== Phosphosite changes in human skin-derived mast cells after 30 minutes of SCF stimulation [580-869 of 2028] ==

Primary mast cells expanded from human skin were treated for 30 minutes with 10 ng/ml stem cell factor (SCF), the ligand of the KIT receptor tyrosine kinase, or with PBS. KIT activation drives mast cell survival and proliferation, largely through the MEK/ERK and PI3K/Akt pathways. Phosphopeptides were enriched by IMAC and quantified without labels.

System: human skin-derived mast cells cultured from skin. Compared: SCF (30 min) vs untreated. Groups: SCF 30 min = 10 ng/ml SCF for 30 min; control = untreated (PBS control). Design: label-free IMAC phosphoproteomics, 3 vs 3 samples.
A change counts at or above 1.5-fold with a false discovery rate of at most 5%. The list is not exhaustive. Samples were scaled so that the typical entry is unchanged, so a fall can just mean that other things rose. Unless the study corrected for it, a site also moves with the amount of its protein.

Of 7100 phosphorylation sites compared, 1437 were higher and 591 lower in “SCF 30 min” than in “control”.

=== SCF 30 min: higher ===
Gene	Site	Accession	Protein	Factor	Consistent replicates
GBE1	T6	Q04446	1,4-alpha-glucan-branching enzyme	6.3×	3/3
INTS10	S231	Q9NVR2	Integrator complex subunit 10	6.3×	3/3
AHNAK	S3426	Q09666	Neuroblast differentiation-associated protein AHNAK	6.3×	3/3
APBB1IP	S526	Q7Z5R6	Amyloid beta A4 precursor protein-binding family B member 1-interacting protein	6.2×	3/3
CIC	S1514	Q96RK0	Protein capicua homolog	6.2×	3/3
NUP214	T437	P35658	Nuclear pore complex protein Nup214	6.2×	3/3
SCRIB	S1500	A0A0G2JMS7	Protein scribble homolog	6.1×	3/3
CHAMP1	S382	Q96JM3	Chromosome alignment-maintaining phosphoprotein 1	6.1×	3/3
ZFP91-CNTF	S82	A0A0A6YYC7	E3 ubiquitin-protein ligase ZFP91	6.1×	3/3
ZZEF1	S1518	O43149	Zinc finger ZZ-type and EF-hand domain-containing protein 1	6.1×	3/3
ADD1	T614	P35611	Alpha-adducin	6×	3/3
KHDRBS1	S20	Q07666	KH domain-containing, RNA-binding, signal transduction-associated protein 1	6×	3/3
SART1	S448	O43290	U4/U6.U5 tri-snRNP-associated protein 1	6×	2/2
HMGXB4	S497	Q9UGU5	HMG domain-containing protein 4	6×	3/3
FHOD1	S523	Q9Y613	FH1/FH2 domain-containing protein 1	6×	3/3
CIC	S1648	Q96RK0	Protein capicua homolog	6×	3/3
PATL1	S184	Q86TB9	Protein PAT1 homolog 1	6×	3/3
RAPGEF2	S501	Q9Y4G8	Rap guanine nucleotide exchange factor 2	6×	3/3
GBF1	S1785	Q92538	Golgi-specific brefeldin A-resistance guanine nucleotide exchange factor 1	6×	3/3
ARHGEF2	S960	Q92974	Rho guanine nucleotide exchange factor 2	5.9×	3/3
CALM3	Y100	P0DP25	Calmodulin-3	5.9×	3/3
SERBP1	S234	Q8NC51	SERPINE1 mRNA-binding protein 1	5.9×	3/3
CHD2	S1364 and/or S1365	O14647	Chromodomain-helicase-DNA-binding protein 2	5.9×	2/2
ELF1	S432	P32519	ETS-related transcription factor Elf-1	5.9×	3/3
NIBAN2	S641	Q96TA1	Protein Niban 2	5.8×	3/3
NECAP2	S181	Q9NVZ3	Adaptin ear-binding coat-associated protein 2	5.8×	3/3
ARRDC1	S292	Q8N5I2	Arrestin domain-containing protein 1	5.8×	3/3
PALLD	S766	Q8WX93	Palladin	5.8×	2/2
ARHGAP25	S362	P42331	Rho GTPase-activating protein 25	5.8×	3/3
ATG2B	S255	Q96BY7	Autophagy-related protein 2 homolog B	5.8×	3/3
PAK2	S152	Q13177	Serine/threonine-protein kinase PAK 2	5.7×	3/3
SCRIB	S1394	A0A0G2JMS7	Protein scribble homolog	5.7×	3/3
PCIF1	S144	Q9H4Z3	mRNA (2'-O-methyladenosine-N(6)-)-methyltransferase	5.7×	3/3
RSRP1	Y284	Q9BUV0	Arginine/serine-rich protein 1	5.7×	3/3
URI1	T492	O94763	Unconventional prefoldin RPB5 interactor 1	5.6×	3/3
MTDH	T143	Q86UE4	Protein LYRIC	5.6×	3/3
SASH3	S349	O75995	SAM and SH3 domain-containing protein 3	5.6×	3/3
VAMP4	S30	O75379	Vesicle-associated membrane protein 4	5.6×	3/3
ATXN2L	S111	Q8WWM7	Ataxin-2-like protein	5.6×	3/3
STMN1	S38	P16949	Stathmin	5.6×	3/3
ARHGEF40	S401	Q8TER5	Rho guanine nucleotide exchange factor 40	5.5×	3/3
NUMB	S241	P49757	Protein numb homolog	5.5×	2/2
MBD1	S518	Q9UIS9	Methyl-CpG-binding domain protein 1	5.5×	2/2
BOD1L1	S2973	Q8NFC6	Biorientation of chromosomes in cell division protein 1-like 1	5.5×	3/3
TP53BP1	S208	Q12888	TP53-binding protein 1	5.4×	3/3
SNAP23	S161	O00161	Synaptosomal-associated protein 23	5.4×	3/3
SLC9A1	S796	P19634	Sodium/hydrogen exchanger 1	5.4×	3/3
PPP1R12C	S509	Q9BZL4	Protein phosphatase 1 regulatory subunit 12C	5.4×	3/3
TMC8	S722	Q8IU68	Transmembrane channel-like protein 8	5.4×	3/3
NHSL3	S971	Q9P206	NHS-like protein 3	5.4×	3/3
NBEAL2	S1647	Q6ZNJ1	Neurobeachin-like protein 2	5.3×	3/3
CIC	S423	Q96RK0	Protein capicua homolog	5.3×	3/3
NIBAN1	S646	Q9BZQ8	Protein Niban 1	5.3×	3/3
NR3C1	S134	P04150	Glucocorticoid receptor	5.3×	3/3
SETX	S1366	Q7Z333	Probable helicase senataxin	5.3×	3/3
BABAM1	S29	Q9NWV8	BRISC and BRCA1-A complex member 1	5.3×	3/3
ZCCHC11	S156	E9PKY2	Terminal uridylyltransferase 4	5.3×	3/3
WNK1	S1978	Q9H4A3	Serine/threonine-protein kinase WNK1	5.3×	3/3
GPN1	S314	Q9HCN4	GPN-loop GTPase 1	5.3×	3/3
NDRG1	T366	Q92597	Protein NDRG1	5.2×	3/3
KRI1	S639	Q8N9T8	Protein KRI1 homolog	5.2×	3/3
MAP1A	T504	P78559	Microtubule-associated protein 1A	5.2×	3/3
MPRIP	S365	Q6WCQ1	Myosin phosphatase Rho-interacting protein	5.2×	3/3
PALM2AKAP2	S383	Q9Y2D5	PALM2-AKAP2 fusion protein	5.2×	3/3
PHF2	S899	O75151	Lysine-specific demethylase PHF2	5.2×	3/3
PRP4K	S257	Q13523	Serine/threonine-protein kinase PRP4 homolog	5.2×	3/3
KANK2	S540	Q63ZY3	KN motif and ankyrin repeat domain-containing protein 2	5.2×	3/3
SCRIB	S1367	A0A0G2JMS7	Protein scribble homolog	5.2×	3/3
LIMD1	S384	Q9UGP4	LIM domain-containing protein 1	5.2×	3/3
BIN2	S259	A0A0A0MT10	Bridging integrator 2	5.2×	2/2
MADD	S818	Q8WXG6	MAP kinase-activating death domain protein	5.2×	3/3
WIPI2	S413	Q9Y4P8	WD repeat domain phosphoinositide-interacting protein 2	5.1×	2/2
WAC	T293	Q9BTA9	WW domain-containing adapter protein with coiled-coil	5.1×	3/3
HLA-A	S343	P04439	HLA class I histocompatibility antigen, A alpha chain	5.1×	2/2
RAPGEF2	S1316	Q9Y4G8	Rap guanine nucleotide exchange factor 2	5.1×	3/3
INPPL1	S1003	O15357	Inositol polyphosphate phosphatase like 1	5.1×	3/3
SRSF5	S250	Q13243	Serine/arginine-rich splicing factor 5	5.1×	3/3
CCDC88B	S600	A6NC98	Coiled-coil domain-containing protein 88B	5.1×	3/3
EIF4EBP2	T46	Q13542	Eukaryotic translation initiation factor 4E-binding protein 2	5.1×	2/2
AHNAK	S570	Q09666	Neuroblast differentiation-associated protein AHNAK	5.1×	3/3
MAVS	S222	Q7Z434	Mitochondrial antiviral-signaling protein	5.1×	3/3
STAT5B	Y699	P51692	Signal transducer and activator of transcription 5B	5×	3/3
BIN2	S397	A0A0A0MT10	Bridging integrator 2	5×	3/3
TOP2B	S1550	Q02880	DNA topoisomerase 2-beta	5×	3/3
MYO5A	S1652	Q9Y4I1	Unconventional myosin-Va	5×	3/3
SASH3	S38	O75995	SAM and SH3 domain-containing protein 3	5×	3/3
SH3BP2	S416	P78314	SH3 domain-binding protein 2	5×	3/3
RPS6KA1	S380	Q15418	Ribosomal protein S6 kinase alpha-1	4.9×	3/3
TRAF2	S11	Q12933	TNF receptor-associated factor 2	4.9×	3/3
RNF113A	S6	O15541	E3 ubiquitin-protein ligase RNF113A	4.9×	3/3
OTUD4	S1006	Q01804	OTU domain-containing protein 4	4.9×	3/3
EXOSC2	S124	Q13868	Exosome complex component RRP4	4.9×	2/2
PPP6R1	S877	Q9UPN7	Serine/threonine-protein phosphatase 6 regulatory subunit 1	4.9×	3/3
TTC28	S2104 and/or S2108	Q96AY4	Tetratricopeptide repeat protein 28	4.8×	3/3
KMT2D	S2274	O14686	Histone-lysine N-methyltransferase 2D	4.8×	3/3
HNRNPK	S116	P61978	Heterogeneous nuclear ribonucleoprotein K	4.8×	2/2
ZFYVE16	S946	Q7Z3T8	Zinc finger FYVE domain-containing protein 16	4.8×	3/3

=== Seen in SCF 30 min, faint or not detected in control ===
Symbol	Site	Accession	Description	Replicates detected
AHNAK	T4430	Q09666	Neuroblast differentiation-associated protein AHNAK	3/3
PELP1	T647	Q8IZL8	Proline-, glutamic acid- and leucine-rich protein 1	3/3
ADAT1	S227	Q9BUB4	tRNA-specific adenosine deaminase 1	3/3
ARID4B	S666	Q4LE39	AT-rich interactive domain-containing protein 4B	3/3
SAMD14	S92	Q8IZD0	Sterile alpha motif domain-containing protein 14	3/3
ACACA	S29	Q13085	Acetyl-CoA carboxylase 1	3/3
TAF9	S149	Q16594	Transcription initiation factor TFIID subunit 9	3/3
mkl1	S546	W0Z7M9	MKL/myocardin-like protein 1	3/3
MARK2	S400	Q7KZI7	Serine/threonine-protein kinase MARK2	3/3
COMMD3-BMI1	S459	R4GMX3	Polycomb complex protein BMI-1	3/3
MID1IP1	T67	Q9NPA3	Mid1-interacting protein 1	3/3
MAPK3	T202	P27361	Mitogen-activated protein kinase 3	3/3
NCOA4	S302	Q13772	Nuclear receptor coactivator 4	3/3
COBLL1	S344	Q53SF7	Cordon-bleu protein-like 1	3/3
PTPN11	Y542	Q06124	Tyrosine-protein phosphatase non-receptor type 11	3/3
MECP2	S313	P51608	Methyl-CpG-binding protein 2	3/3
ADAM17	S785	P78536	Disintegrin and metalloproteinase domain-containing protein 17	3/3
VIM	S51	P08670	Vimentin	3/3
PSMC3	S9	P17980	26S proteasome regulatory subunit 6A	3/3
TCP11L1	S56	Q9NUJ3	T-complex protein 11-like protein 1	3/3
SAMD14	S88	Q8IZD0	Sterile alpha motif domain-containing protein 14	3/3
IFITM2	S9	Q01629	Interferon-induced transmembrane protein 2	3/3
MYO9B	S1405	Q13459	Unconventional myosin-IXb	3/3
BOD1L1	S635	Q8NFC6	Biorientation of chromosomes in cell division protein 1-like 1	3/3
TESPA1	S340	A2RU30	Protein TESPA1	3/3
STIM1	S621	Q13586	Stromal interaction molecule 1	3/3
TMEM55A	S47	E5RIY0	Type 2 phosphatidylinositol 4,5-bisphosphate 4-phosphatase	3/3
ITSN2	Y563	A0A087WVF7	Intersectin-2	3/3
PPP1R11	T102	O60927	E3 ubiquitin-protein ligase PPP1R11	3/3
NIPBL	S255	Q6KC79	Nipped-B-like protein	3/3
TPD52L2	S3	O43399	Tumor protein D54	3/3
ARHGAP30	S1086	Q7Z6I6	Rho GTPase-activating protein 30	3/3
TBC1D5	S791	Q92609	TBC1 domain family member 5	3/3
GIGYF1	S24	O75420	GRB10-interacting GYF protein 1	3/3
ACIN1	S1329	Q9UKV3	Apoptotic chromatin condensation inducer in the nucleus	3/3
UBASH3B	S377	Q8TF42	Ubiquitin-associated and SH3 domain-containing protein B	3/3
CTDSPL2	S28	Q05D32	CTD small phosphatase-like protein 2	3/3
RTN4	S11	Q9NQC3	Reticulon-4	3/3
PDS5B	T1255	Q9NTI5	Sister chromatid cohesion protein PDS5 homolog B	3/3
SMARCA4	S1417	P51532	Transcription activator BRG1	3/3
TNS1	T1209	Q9HBL0	Tensin-1	3/3
ASXL2	S440	Q76L83	Putative Polycomb group protein ASXL2	3/3
HUWE1	S3662	Q7Z6Z7	E3 ubiquitin-protein ligase HUWE1	3/3
TBC1D4	S600	O60343	TBC1 domain family member 4	3/3
RAP1GAP2	S574	Q684P5	Rap1 GTPase-activating protein 2	3/3
ZNF830	S351	Q96NB3	Zinc finger protein 830	3/3
CREB1	S142	P16220	cAMP responsive element binding protein 1	3/3
GAB2	S159	Q9UQC2	GRB2 associated binding protein 2	3/3
ABL1	T852	P00519	Tyrosine-protein kinase ABL1	3/3
PTK2B	T842	Q14289	Protein-tyrosine kinase 2-beta	3/3
WRAP53	S85 and/or S90	Q9BUR4	Telomerase Cajal body protein 1	3/3
mkl1	S420	W0Z7M9	MKL/myocardin-like protein 1	3/3
SART3	S650	Q15020	Squamous cell carcinoma antigen recognized by T-cells 3	3/3
CCNK	S324	O75909	Cyclin-K	3/3
TP53BP1	S640	Q12888	TP53-binding protein 1	3/3
EP300	S12	Q09472	Histone acetyltransferase p300	3/3
HIRIP3	S142 and/or S143	Q9BW71	HIRA-interacting protein 3	3/3
CBLL1	S290	Q75N03	E3 ubiquitin-protein ligase Hakai	3/3
ADD3	S455	Q9UEY8	Gamma-adducin	3/3
MAP1A	S2238	P78559	Microtubule-associated protein 1A	3/3
SKAP2	S6	O75563	Src kinase-associated phosphoprotein 2	3/3
TRIO	S2455	O75962	Triple functional domain protein	3/3
NUP88	S50	Q99567	Nuclear pore complex protein Nup88	3/3
PCNT	S2177	O95613	Pericentrin	3/3
RPS6KA3	S375	P51812	Ribosomal protein S6 kinase alpha-3	3/3
PDS5A	S1186	Q29RF7	Sister chromatid cohesion protein PDS5 homolog A	3/3
PCM1	S1283	Q15154	Pericentriolar material 1 protein	3/3
RAB14	S204	P61106	Ras-related protein Rab-14	3/3
TMSB4X	S31	P62328	Thymosin beta-4	3/3
MIB2	S144	Q96AX9	E3 ubiquitin-protein ligase MIB2	3/3
ARHGAP4	S860	P98171	Rho GTPase-activating protein 4	3/3
TRIO	S2459	O75962	Triple functional domain protein	3/3
RPS6KA3	T365	P51812	Ribosomal protein S6 kinase alpha-3	3/3
ANKRD12	S1401	Q6UB98	Ankyrin repeat domain-containing protein 12	3/3
AUP1	S288	Q9Y679	Lipid droplet-regulating VLDL assembly factor AUP1	3/3
MCMBP	S167	Q9BTE3	Mini-chromosome maintenance complex-binding protein	3/3
SRRM2	S1463	Q9UQ35	Serine/arginine repetitive matrix protein 2	3/3
ZFP36	S66	M0QY76	Tristetraprolin	3/3
TDRD3	S256	Q9H7E2	Tudor domain-containing protein 3	3/3
TRERF1	T767	Q96PN7	Transcriptional-regulating factor 1	3/3
CD44	S717	P16070	CD44 antigen	3/3
TPRN	S274	Q4KMQ1	Taperin	3/3
SMN2	S28	B4DP61	Survival motor neuron protein	3/3
HDAC1	S409	Q13547	Histone deacetylase 1	3/3
LARP4B	S736	Q92615	La-related protein 4B	3/3
INPP5D	S156	Q92835	Phosphatidylinositol 3,4,5-trisphosphate 5-phosphatase 1	3/3
ARHGAP30	S1048	Q7Z6I6	Rho GTPase-activating protein 30	3/3
PRR5	T336	P85299	Proline-rich protein 5	3/3
TDRKH	T252	Q9Y2W6	Tudor and KH domain-containing protein	3/3
ESYT1	S12	Q9BSJ8	Extended synaptotagmin-1	3/3
PIKFYVE	S329	Q9Y2I7	1-phosphatidylinositol 3-phosphate 5-kinase	3/3
PXN	S106	P49023	Paxillin	3/3
UBL7	S230	Q96S82	Ubiquitin-like protein 7	3/3
TPP2	S1039	P29144	Tripeptidyl-peptidase 2	3/3
ZC3HC1	S407	Q86WB0	Nuclear-interacting partner of ALK	3/3
SPATA20	S216	Q8TB22	Spermatogenesis-associated protein 20	3/3
LPIN1	S889	Q14693	Phosphatidate phosphatase LPIN1	3/3

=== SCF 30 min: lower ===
Symbol	Residue	Accession	Protein name	Factor	Consistent replicates
SRSF1	S201	Q07955	Serine/arginine-rich splicing factor 1	2.7×	3/3
CD2AP	S510	Q9Y5K6	CD2-associated protein	2.7×	3/3
RAP1GAP2	S600	Q684P5	Rap1 GTPase-activating protein 2	2.7×	3/3
STIM1	S575	Q13586	Stromal interaction molecule 1	2.7×	3/3
SNAP29	S77	O95721	Synaptosomal-associated protein 29	2.7×	2/2
SF3B1	T296	O75533	Splicing factor 3B subunit 1	2.7×	2/2
VCPIP1	S997	Q96JH7	Deubiquitinating protein VCPIP1	2.7×	2/2
ARHGAP45	S23	Q92619	Rho GTPase-activating protein 45	2.7×	3/3
TMEM245	S332	Q9H330	Transmembrane protein 245	2.7×	2/2
NHSL3	S862	Q9P206	NHS-like protein 3	2.7×	3/3
SYTL2	S511	Q9HCH5	Synaptotagmin-like protein 2	2.7×	3/3
PAXX	S152	Q9BUH6	Protein PAXX	2.7×	2/2
PCLO	S1349	Q9Y6V0	Protein piccolo	2.7×	3/3
SH2B3	S245	Q9UQQ2	SH2B adapter protein 3	2.7×	3/3
MICALL1	S578	Q8N3F8	MICAL-like protein 1	2.7×	3/3
WIPF1	S214	O43516	WAS/WASL-interacting protein family member 1	2.7×	3/3
CASP3	S7	P42574	Caspase-3	2.6×	2/2
NR2C2	S19	P49116	Nuclear receptor subfamily 2 group C member 2	2.6×	3/3
RAPGEF2	S1022	Q9Y4G8	Rap guanine nucleotide exchange factor 2	2.6×	2/2
ADD3	S681	Q9UEY8	Gamma-adducin	2.6×	3/3
TAOK1	S965	Q7L7X3	Serine/threonine-protein kinase TAO1	2.6×	3/3
SLC9A1	S785	P19634	Sodium/hydrogen exchanger 1	2.6×	3/3
BAT3	S967	A0A024RCR6	Large proline-rich protein BAG6	2.6×	3/3
ITSN2	S872	A0A087WVF7	Intersectin-2	2.6×	3/3
HYCC2	T306	Q8IXS8	Hyccin 2	2.6×	2/2
FERMT3	S8	Q86UX7	Fermitin family homolog 3	2.6×	3/3
ASAP1	S717	Q9ULH1	Arf-GAP with SH3 domain, ANK repeat and PH domain-containing protein 1	2.6×	3/3
PDLIM4	S112	P50479	PDZ and LIM domain protein 4	2.6×	3/3
CCDC88A	S237	Q3V6T2	Girdin	2.6×	3/3
SRCAP	S371	A0A0A0MS59	Helicase SRCAP	2.6×	3/3
MTCL2	S35	O94964	Microtubule cross-linking factor 2	2.6×	3/3
PSD4	S143	Q8NDX1	PH and SEC7 domain-containing protein 4	2.6×	3/3
TNS1	S889	Q9HBL0	Tensin-1	2.5×	3/3
SH3KBP1	S587	Q96B97	SH3 domain-containing kinase-binding protein 1	2.5×	3/3
STIM1	S618	Q13586	Stromal interaction molecule 1	2.5×	3/3
GPSM3	S35	Q9Y4H4	G-protein-signaling modulator 3	2.5×	3/3
UNC13D	S150	Q70J99	Protein unc-13 homolog D	2.5×	3/3
TMCC2	S224	G5E963	Transmembrane and coiled-coil domains protein 2	2.5×	3/3
SRRM1	S653	Q8IYB3	Serine/arginine repetitive matrix protein 1	2.5×	3/3
SRRM1	S414	Q8IYB3	Serine/arginine repetitive matrix protein 1	2.5×	3/3
ERICH1	S254	Q86X53	Glutamate-rich protein 1	2.5×	2/2
ARHGEF12	T736	Q9NZN5	Rho guanine nucleotide exchange factor 12	2.5×	3/3
KIF1B	S1057	O60333	Kinesin-like protein	2.5×	3/3
CLIP1	S200	P30622	CAP-Gly domain-containing linker protein 1	2.5×	2/2
RASAL3	S859	Q86YV0	RAS protein activator like-3	2.5×	3/3
RAB12	S21	Q6IQ22	Ras-related protein Rab-12	2.5×	3/3
SRRM2	S2692	Q9UQ35	Serine/arginine repetitive matrix protein 2	2.5×	3/3
ADAM17	S791	P78536	Disintegrin and metalloproteinase domain-containing protein 17	2.5×	3/3
ANKRD12	S149	Q6UB98	Ankyrin repeat domain-containing protein 12	2.5×	3/3
NCOR2	T1383	Q9Y618	Nuclear receptor corepressor 2	2.5×	2/2
GIGYF2	S23	Q6Y7W6	PERQ amino acid-rich with GYF domain-containing protein 2	2.5×	3/3
DDX24	S295	Q9GZR7	ATP-dependent RNA helicase DDX24	2.5×	2/2
MYO9B	S1331	Q13459	Unconventional myosin-IXb	2.5×	3/3
LUZP1	S394	Q86V48	Leucine zipper protein 1	2.4×	3/3
ARHGAP27	S466	Q6ZUM4	Rho GTPase-activating protein 27	2.4×	2/2
RPP38	S12	P78345	Ribonuclease P protein subunit p38	2.4×	3/3
U2AF2	S79	P26368	Splicing factor U2AF 65 kDa subunit	2.4×	3/3
IRF2BP2	S175	Q7Z5L9	Interferon regulatory factor 2-binding protein 2	2.4×	3/3
HUWE1	S2362	Q7Z6Z7	E3 ubiquitin-protein ligase HUWE1	2.4×	3/3
GTF3C2	S167	Q8WUA4	General transcription factor 3C polypeptide 2	2.4×	3/3
PDS5B	S1383	Q9NTI5	Sister chromatid cohesion protein PDS5 homolog B	2.4×	3/3
EIF4ENIF1	S670	Q9NRA8	Eukaryotic translation initiation factor 4E transporter	2.4×	3/3
SIGLEC7	S406	Q9Y286	Sialic acid-binding Ig-like lectin 7	2.4×	3/3
EPB41L4A	S302	Q9HCS5	Band 4.1-like protein 4A	2.4×	2/2
AGAP1	S521	Q9UPQ3	Arf-GAP with GTPase, ANK repeat and PH domain-containing protein 1	2.4×	3/3
MINK1	S763	Q8N4C8	Misshapen-like kinase 1	2.4×	3/3
FAM83H	S523	Q6ZRV2	Protein FAM83H	2.4×	2/2
HTATSF1	S714	O43719	17S U2 SnRNP complex component HTATSF1	2.4×	3/3
WWP2	S211	O00308	NEDD4-like E3 ubiquitin-protein ligase WWP2	2.4×	3/3
SH2D3C	S22	Q8N5H7	SH2 domain-containing protein 3C	2.4×	3/3
VIM	S55	P08670	Vimentin	2.4×	3/3
SYTL2	S316	Q9HCH5	Synaptotagmin-like protein 2	2.4×	3/3
NCOR2	S1971	Q9Y618	Nuclear receptor corepressor 2	2.4×	2/2
HDGFL2	S671	Q7Z4V5	Hepatoma-derived growth factor-related protein 2	2.4×	2/2
PPIP5K1	S964	Q6PFW1	Inositol hexakisphosphate and diphosphoinositol-pentakisphosphate kinase 1	2.4×	3/3
SYTL3	S185	Q4VX76	Synaptotagmin-like protein 3	2.4×	3/3
AHNAK	S216	Q09666	Neuroblast differentiation-associated protein AHNAK	2.4×	3/3
ITSN1	S904	Q15811	Intersectin-1	2.4×	3/3
TBC1D10B	T148	Q4KMP7	TBC1 domain family member 10B	2.4×	3/3
SNIP1	S153	Q8TAD8	Smad nuclear-interacting protein 1	2.4×	2/2
SRRM2	S1923	Q9UQ35	Serine/arginine repetitive matrix protein 2	2.4×	3/3
TMEM154	S155	Q6P9G4	Transmembrane protein 154	2.4×	3/3
PRP4K	S437	Q13523	Serine/threonine-protein kinase PRP4 homolog	2.4×	3/3
SORBS1	T497	Q9BX66	Sorbin and SH3 domain-containing protein 1	2.3×	3/3
PEAK1	S1036	Q9H792	Inactive tyrosine-protein kinase PEAK1	2.3×	2/2
LAT2	S135	Q9GZY6	Linker for activation of T-cells family member 2	2.3×	3/3
PRP4K	S277	Q13523	Serine/threonine-protein kinase PRP4 homolog	2.3×	3/3
SNAPIN	S10	O95295	SNARE-associated protein Snapin	2.3×	2/2
TTYH3	S496	Q9C0H2	Protein tweety homolog 3	2.3×	3/3
CDC42BPA	S1721	Q5VT25	Non-specific serine/threonine protein kinase	2.3×	3/3
Q6ZSN1	S149	Q6ZSN1	Putative uncharacterized protein FLJ45355	2.3×	2/2
ABI1	S225	Q8IZP0	Abl interactor 1	2.3×	3/3
VIM	S430	P08670	Vimentin	2.3×	3/3
CXorf38	T314	Q8TB03	Uncharacterized protein CXorf38	2.3×	3/3
SSH2	S487	Q76I76	Protein phosphatase Slingshot homolog 2	2.3×	3/3
TBC1D10B	S22	Q4KMP7	TBC1 domain family member 10B	2.3×	3/3